**Homo sapiens B4DJQ5 (Glucosidase 2 subunit beta)**

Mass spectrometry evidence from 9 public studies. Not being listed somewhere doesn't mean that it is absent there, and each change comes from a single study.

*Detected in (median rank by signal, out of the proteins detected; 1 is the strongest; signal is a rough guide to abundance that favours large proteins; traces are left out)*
hTERT-BJ-5ta fibroblasts  no. 77 of 2300 (1 study)
coronary artery smooth muscle cells  no. 210 of 3600 (2 studies, 190 to 220)
craniopharyngioma  no. 310 of 5300 (1 study)
mitral valve  no. 170 of 780 (1 study)
gingival fibroblasts (Homo sapiens with Human alphaherpesvirus 1)  no. 560 of 5200 (1 study)
liver microtissues  no. 280 of 1300 (1 study)
T2 cells  no. 880 of 4700 (1 study)
blood platelets  no. 1100 of 4100 (1 study)